Title: Proteome of left ventricle from 1-day-old control mice (1 to 237 of 2855)

Left ventricles were taken from newborn mice carrying intact Rhot1 and Rhot2 genes, the controls in a study of cardiomyocyte-selective Rhot1/2 deletion. Each sample pooled the hearts of three pups. Rhot1 and Rhot2 (also called Miro1 and Miro2) are outer mitochondrial membrane GTPases that link mitochondria to microtubule motors. Proteins were digested, TMT-labelled and quantified by LC-MS/MS.

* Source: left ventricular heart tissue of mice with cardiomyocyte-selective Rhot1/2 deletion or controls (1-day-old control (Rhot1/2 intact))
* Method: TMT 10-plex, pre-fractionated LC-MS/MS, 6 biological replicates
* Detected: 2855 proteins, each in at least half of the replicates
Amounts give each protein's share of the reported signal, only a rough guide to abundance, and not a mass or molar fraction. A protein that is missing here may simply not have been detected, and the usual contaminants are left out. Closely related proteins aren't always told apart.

* Myh7, Myosin-7: 20000 ppm
* Gapdh, Glyceraldehyde-3-phosphate dehydrogenase: 18000 ppm
* Myl3, Myosin light chain 3: 12000 ppm
* Myh6, Myosin-6: 11000 ppm
* Alb, Albumin: 10000 ppm
* Pgk1, Phosphoglycerate kinase 1: 9800 ppm
* Mybpc3, Myosin-binding protein C, cardiac-type: 9200 ppm
* Hba, Hemoglobin subunit alpha: 8500 ppm
* Idh2, Isocitrate dehydrogenase [NADP], mitochondrial: 8400 ppm
* Eef1a1, Elongation factor 1-alpha 1: 7600 ppm
* Ckm, Creatine kinase M-type: 7400 ppm
* Actn2, Alpha-actinin-2: 7100 ppm
* Atp5f1a, ATP synthase F(1) complex subunit alpha, mitochondrial: 6900 ppm
* Eno1, Alpha-enolase: 6900 ppm
* Aco2, Aconitate hydratase, mitochondrial: 6800 ppm
* Mdh2, Malate dehydrogenase, mitochondrial: 6600 ppm
* Mdh1, Malate dehydrogenase, cytoplasmic: 6100 ppm
* Atp5f1b, ATP synthase F(1) complex catalytic subunit beta, mitochondrial: 6000 ppm
* Eef2, Elongation factor 2: 6000 ppm
* Myl2, Myosin regulatory light chain 2, ventricular/cardiac muscle isoform: 5900 ppm
* Vcl, Vinculin: 5800 ppm
* Afp, Alpha-fetoprotein: 5800 ppm
* Ldha, L-lactate dehydrogenase A chain: 5800 ppm
* Ttn, Titin: 5700 ppm
* Hspa8, Heat shock cognate 71 kDa protein: 5700 ppm
* Anxa6, Annexin A6: 5700 ppm
* Tf, Serotransferrin: 5500 ppm
* Tpi1, Triosephosphate isomerase: 5500 ppm
* Vim, Vimentin: 5100 ppm
* Got2, Aspartate aminotransferase, mitochondrial: 5000 ppm
* Hbb-b1, Hemoglobin subunit beta-1: 4900 ppm
* Hspd1, 60 kDa heat shock protein, mitochondrial: 4800 ppm
* Aldoa, Fructose-bisphosphate aldolase A: 4800 ppm
* Hsp90ab1, Heat shock protein HSP 90-beta: 4800 ppm
* Hspa9, Stress-70 protein, mitochondrial: 4500 ppm
* Gpi, Glucose-6-phosphate isomerase: 4400 ppm
* Tnnt2, Troponin T, cardiac muscle: 4400 ppm
* Dsp, Desmoplakin: 4400 ppm
* Hadha, Trifunctional enzyme subunit alpha, mitochondrial: 4300 ppm
* Hsp90b1, Endoplasmin: 4100 ppm
* Ldhb, L-lactate dehydrogenase B chain: 4000 ppm
* Ppia, Peptidyl-prolyl cis-trans isomerase A: 4000 ppm
* Slc25a4, ADP/ATP translocase 1: 3900 ppm
* Flnc, Filamin-C: 3700 ppm
* Tnni1, Troponin I, slow skeletal muscle: 3700 ppm
* Hspa5, Endoplasmic reticulum chaperone BiP: 3600 ppm
* Sdha, Succinate dehydrogenase [ubiquinone] flavoprotein subunit, mitochondrial: 3400 ppm
* Ndufs1, NADH-ubiquinone oxidoreductase 75 kDa subunit, mitochondrial: 3400 ppm
* H4c1, Histone H4: 3400 ppm
* Eno3, Beta-enolase: 3200 ppm
* Ywhae, 14-3-3 protein epsilon: 3200 ppm
* Lrpprc, Leucine-rich PPR motif-containing protein, mitochondrial: 3200 ppm
* Stip1, Stress-induced-phosphoprotein 1: 3200 ppm
* Sdhb, Succinate dehydrogenase [ubiquinone] iron-sulfur subunit, mitochondrial: 3100 ppm
* Hk1, Hexokinase-1: 3100 ppm
* Dstn, Destrin: 3100 ppm
* Vdac1, Non-selective voltage-gated ion channel VDAC1: 3100 ppm
* Hnrnpu, Heterogeneous nuclear ribonucleoprotein U: 3100 ppm
* P4hb, Protein disulfide-isomerase: 3100 ppm
* Slc25a5, ADP/ATP translocase 2: 3100 ppm
* Ogdh, 2-oxoglutarate dehydrogenase complex component E1: 3100 ppm
* Pdia3, Protein disulfide-isomerase A3: 3100 ppm
* Ncl, Nucleolin: 2900 ppm
* Pgm1, Phosphoglucomutase-1: 2900 ppm
* Vcp, Transitional endoplasmic reticulum ATPase: 2900 ppm
* Rpl4, Large ribosomal subunit protein uL4: 2900 ppm
* Uqcrc2, Cytochrome b-c1 complex subunit 2, mitochondrial: 2900 ppm
* Srl, Sarcalumenin: 2800 ppm
* Mb, Myoglobin: 2800 ppm
* Immt, MICOS complex subunit Mic60: 2800 ppm
* Oxct1, Succinyl-CoA:3-ketoacid coenzyme A transferase 1, mitochondrial: 2800 ppm
* Fabp5, Fatty acid-binding protein 5: 2800 ppm
* Cs, Citrate synthase, mitochondrial: 2700 ppm
* Pygm, Glycogen phosphorylase, muscle form: 2700 ppm
* Anxa5, Annexin A5: 2700 ppm
* Calr, Calreticulin: 2600 ppm
* Acat1, Acetyl-CoA acetyltransferase, mitochondrial: 2600 ppm
* Fh, Fumarate hydratase, mitochondrial: 2600 ppm
* Prdx2, Peroxiredoxin-2: 2600 ppm
* Nnt, NAD(P) transhydrogenase, mitochondrial: 2600 ppm
* Cltc, Clathrin heavy chain 1: 2500 ppm
* Hsp90aa1, Heat shock protein HSP 90-alpha: 2500 ppm
* Des, Desmin: 2500 ppm
* Hnrnpa2b1, Heterogeneous nuclear ribonucleoproteins A2/B1: 2500 ppm
* Sucla2, Succinate--CoA ligase [ADP-forming] subunit beta, mitochondrial: 2500 ppm
* Hadhb, Trifunctional enzyme subunit beta, mitochondrial: 2500 ppm
* Atp5f1c, ATP synthase F(1) complex subunit gamma, mitochondrial: 2400 ppm
* Etfa, Electron transfer flavoprotein subunit alpha, mitochondrial: 2400 ppm
* Naca, Nascent polypeptide-associated complex subunit alpha, muscle-specific form: 2400 ppm
* Rpl3, Large ribosomal subunit protein uL3: 2400 ppm
* Gsn, Gelsolin: 2400 ppm
* Csrp3, Cysteine and glycine-rich protein 3: 2400 ppm
* Hmgb1, High mobility group protein B1: 2400 ppm
* Acadvl, Very long-chain specific acyl-CoA dehydrogenase, mitochondrial: 2400 ppm
* Uba1, Ubiquitin-like modifier-activating enzyme 1: 2300 ppm
* Fabp3, Fatty acid-binding protein, heart: 2300 ppm
* Tgm2, Protein-glutamine gamma-glutamyltransferase 2: 2300 ppm
* Acadm, Medium-chain specific acyl-CoA dehydrogenase, mitochondrial: 2300 ppm
* Lmnb1, Lamin-B1: 2300 ppm
* Atp1a1, Sodium/potassium-transporting ATPase subunit alpha-1: 2300 ppm
* Msn, Moesin: 2300 ppm
* Cox6c, Cytochrome c oxidase subunit 6C: 2200 ppm
* Got1, Aspartate aminotransferase, cytoplasmic: 2200 ppm
* Cfl1, Cofilin-1: 2200 ppm
* Idh3a, Isocitrate dehydrogenase [NAD] subunit alpha, mitochondrial: 2200 ppm
* Acaa2, 3-ketoacyl-CoA thiolase, mitochondrial: 2200 ppm
* Hadh, Hydroxyacyl-coenzyme A dehydrogenase, mitochondrial: 2200 ppm
* Prdx1, Peroxiredoxin-1: 2200 ppm
* Fabp4, Fatty acid-binding protein, adipocyte: 2200 ppm
* Pygb, Glycogen phosphorylase, brain form: 2200 ppm
* Atp5po, ATP synthase peripheral stalk subunit OSCP, mitochondrial: 2200 ppm
* Dld, Dihydrolipoyl dehydrogenase, mitochondrial: 2100 ppm
* Rps2, Small ribosomal subunit protein uS5: 2100 ppm
* Pfn1, Profilin-1: 2100 ppm
* Acadl, Long-chain specific acyl-CoA dehydrogenase, mitochondrial: 2100 ppm
* Plec, Plectin: 2100 ppm
* Rps3a, Small ribosomal subunit protein eS1: 2100 ppm
* Ywhaz, 14-3-3 protein zeta/delta: 2100 ppm
* Slc25a3, Solute carrier family 25 member 3: 2100 ppm
* Myl4, Myosin light chain 4: 2000 ppm
* Pdha1, Pyruvate dehydrogenase E1 component subunit alpha, somatic form, mitochondrial: 2000 ppm
* Rps27a/Uba52/Ubb/…, Ubiquitin-ribosomal protein eS31 fusion protein: 2000 ppm
* Tufm, Elongation factor Tu, mitochondrial: 2000 ppm
* Igf2r, Cation-independent mannose-6-phosphate receptor: 2000 ppm
* Lamb1, Laminin subunit beta-1: 2000 ppm
* Sod1, Superoxide dismutase [Cu-Zn]: 2000 ppm
* Eef1g, Elongation factor 1-gamma: 1900 ppm
* Myh9, Myosin-9: 1900 ppm
* Rack1, Small ribosomal subunit protein RACK1: 1900 ppm
* Crip2, Cysteine-rich protein 2: 1900 ppm
* Vdac2, Non-selective voltage-gated ion channel VDAC2: 1900 ppm
* Pgam2, Phosphoglycerate mutase 2: 1900 ppm
* Atp5pd, ATP synthase peripheral stalk subunit d, mitochondrial: 1800 ppm
* Tln1, Talin-1: 1800 ppm
* Pdhb, Pyruvate dehydrogenase E1 component subunit beta, mitochondrial: 1800 ppm
* Acsl1, Long-chain-fatty-acid--CoA ligase 1: 1800 ppm
* Obscn, Obscurin: 1800 ppm
* Serpinh1, Serpin H1: 1800 ppm
* Uqcrc1, Cytochrome b-c1 complex subunit 1, mitochondrial: 1800 ppm
* Nebl, Nebulette: 1700 ppm
* Aldh1b1, Aldehyde dehydrogenase X, mitochondrial: 1700 ppm
* Npm1, Nucleophosmin: 1700 ppm
* Hspe1, 10 kDa heat shock protein, mitochondrial: 1700 ppm
* Rpl5, Large ribosomal subunit protein uL18: 1700 ppm
* Gstp1/Gstp2, Glutathione S-transferase P 1: 1700 ppm
* Anxa2, Annexin A2: 1700 ppm
* Nme2, Nucleoside diphosphate kinase B: 1700 ppm
* Ndufv1, NADH dehydrogenase [ubiquinone] flavoprotein 1, mitochondrial: 1700 ppm
* Hspa4, Heat shock 70 kDa protein 4: 1600 ppm
* Etfdh, Electron transfer flavoprotein-ubiquinone oxidoreductase, mitochondrial: 1600 ppm
* Anp32a, Acidic leucine-rich nuclear phosphoprotein 32 family member A: 1600 ppm
* Nipsnap2, Protein NipSnap homolog 2: 1600 ppm
* Dlat, Dihydrolipoyllysine-residue acetyltransferase component of pyruvate dehydrogenase complex, mitochondrial: 1600 ppm
* Dync1h1, Cytoplasmic dynein 1 heavy chain 1: 1600 ppm
* Lamc1, Laminin subunit gamma-1: 1600 ppm
* Echs1, Enoyl-CoA hydratase, mitochondrial: 1600 ppm
* Hmgb2, High mobility group protein B2: 1600 ppm
* Wdr1, WD repeat-containing protein 1: 1500 ppm
* Cct8, T-complex protein 1 subunit theta: 1500 ppm
* Taldo1, Transaldolase: 1500 ppm
* Tnnc1, Troponin C, slow skeletal and cardiac muscles: 1500 ppm
* Canx, Calnexin: 1500 ppm
* Ak1, Adenylate kinase isoenzyme 1: 1500 ppm
* Ndufa10, NADH dehydrogenase [ubiquinone] 1 alpha subcomplex subunit 10, mitochondrial: 1500 ppm
* Phb2, Prohibitin-2: 1500 ppm
* Cavin1, Caveolae-associated protein 1: 1500 ppm
* Hnrnpab, Heterogeneous nuclear ribonucleoprotein A/B: 1500 ppm
* Ckb, Creatine kinase B-type: 1500 ppm
* Casq2, Calsequestrin-2: 1500 ppm
* Uqcrb, Cytochrome b-c1 complex subunit 7: 1400 ppm
* Atp1b1, Sodium/potassium-transporting ATPase subunit beta-1: 1400 ppm
* Tpt1, Translationally-controlled tumor protein: 1400 ppm
* Etfb, Electron transfer flavoprotein subunit beta: 1400 ppm
* Rplp0, Large ribosomal subunit protein uL10: 1400 ppm
* Atp5pb, ATP synthase peripheral stalk subunit b, mitochondrial: 1400 ppm
* Ctnna1, Catenin alpha-1: 1400 ppm
* Myh10, Myosin-10: 1400 ppm
* Rplp2, Large ribosomal subunit protein P2: 1400 ppm
* Eef1b, Elongation factor 1-beta: 1400 ppm
* Rps4x, Small ribosomal subunit protein eS4: 1400 ppm
* Fkbp3, Peptidyl-prolyl cis-trans isomerase FKBP3: 1400 ppm
* Phb1, Prohibitin 1: 1400 ppm
* Dlst, Dihydrolipoyllysine-residue succinyltransferase component of 2-oxoglutarate dehydrogenase complex, mitochondrial: 1300 ppm
* Eef1a2, Elongation factor 1-alpha 2: 1300 ppm
* Fn1, Fibronectin: 1300 ppm
* Map4, Microtubule-associated protein 4: 1300 ppm
* Ryr2, Ryanodine receptor 2: 1300 ppm
* Vdac3, Non-selective voltage-gated ion channel VDAC3: 1300 ppm
* Cct5, T-complex protein 1 subunit epsilon: 1300 ppm
* Ezr, Ezrin: 1300 ppm
* Hnrnpl, Heterogeneous nuclear ribonucleoprotein L: 1300 ppm
* Slc25a12, Electrogenic aspartate/glutamate antiporter SLC25A12, mitochondrial: 1300 ppm
* Cpt1b, Carnitine O-palmitoyltransferase 1, muscle isoform: 1300 ppm
* Ndufa8, NADH dehydrogenase [ubiquinone] 1 alpha subcomplex subunit 8: 1300 ppm
* Cox5a, Cytochrome c oxidase subunit 5A, mitochondrial: 1300 ppm
* Hnrnpm, Heterogeneous nuclear ribonucleoprotein M: 1300 ppm
* Acads, Short-chain specific acyl-CoA dehydrogenase, mitochondrial: 1200 ppm
* Rpsa, Small ribosomal subunit protein uS2: 1200 ppm
* Ywhah, 14-3-3 protein eta: 1200 ppm
* Hmgn2, Non-histone chromosomal protein HMG-17: 1200 ppm
* Cryab, Alpha-crystallin B chain: 1200 ppm
* Flna, Filamin-A: 1200 ppm
* Cox4i1, Cytochrome c oxidase subunit 4 isoform 1, mitochondrial: 1200 ppm
* Ppp2r1a, Serine/threonine-protein phosphatase 2A 65 kDa regulatory subunit A alpha isoform: 1200 ppm
* Suclg1, Succinate--CoA ligase [ADP/GDP-forming] subunit alpha, mitochondrial: 1200 ppm
* Cox6b1, Cytochrome c oxidase subunit 6B1: 1200 ppm
* Pfkm, ATP-dependent 6-phosphofructokinase, muscle type: 1200 ppm
* Nexn, Nexilin: 1200 ppm
* Ckmt2, Creatine kinase S-type, mitochondrial: 1200 ppm
* Cct6a, T-complex protein 1 subunit zeta: 1100 ppm
* Akr1b1, Aldo-keto reductase family 1 member B1: 1100 ppm
* Ndufs3, NADH dehydrogenase [ubiquinone] iron-sulfur protein 3, mitochondrial: 1100 ppm
* Rps19, Small ribosomal subunit protein eS19: 1100 ppm
* Sod2, Superoxide dismutase [Mn], mitochondrial: 1100 ppm
* Rps3, Small ribosomal subunit protein uS3: 1100 ppm
* Arhgdia, Rho GDP-dissociation inhibitor 1: 1100 ppm
* Slc8a1, Sodium/calcium exchanger 1: 1100 ppm
* Tcp1, T-complex protein 1 subunit alpha: 1100 ppm
* Cox5b, Cytochrome c oxidase subunit 5B, mitochondrial: 1100 ppm
* Cfl2, Cofilin-2: 1100 ppm
* Cct2, T-complex protein 1 subunit beta: 1100 ppm
* Hnrnpa0, Heterogeneous nuclear ribonucleoprotein A0: 1100 ppm
* Lmna, Prelamin-A/C: 1100 ppm
* Adh5, Alcohol dehydrogenase class-3: 1100 ppm
* Cavin2, Caveolae-associated protein 2: 1100 ppm
* Rpl37, Large ribosomal subunit protein eL37: 1100 ppm
* Apoa1, Apolipoprotein A-I: 1100 ppm
* Slc25a11, Mitochondrial 2-oxoglutarate/malate carrier protein: 1100 ppm
* Crat, Carnitine O-acetyltransferase: 1100 ppm
* Fhl2, Four and a half LIM domains protein 2: 1100 ppm
* Fgb, Fibrinogen beta chain: 1100 ppm
* Cct4, T-complex protein 1 subunit delta: 1100 ppm
* Tnni3, Troponin I, cardiac muscle: 1100 ppm
* Rps7, Small ribosomal subunit protein eS7: 1100 ppm
* Uqcrfs1, Cytochrome b-c1 complex subunit Rieske, mitochondrial: 1100 ppm
* Hspg2, Basement membrane-specific heparan sulfate proteoglycan core protein: 1100 ppm
* Hnrnpa1, Heterogeneous nuclear ribonucleoprotein A1: 1100 ppm

Sarcomeric proteins (Myh7, Myh6, Myl3, Mybpc3) and glycolytic enzymes rank near the top. Slow skeletal troponin I (Tnni1), the fetal isoform still present at birth, is abundant. Albumin, alpha-fetoprotein, serotransferrin and haemoglobin reflect the blood and neonatal serum held in the tissue.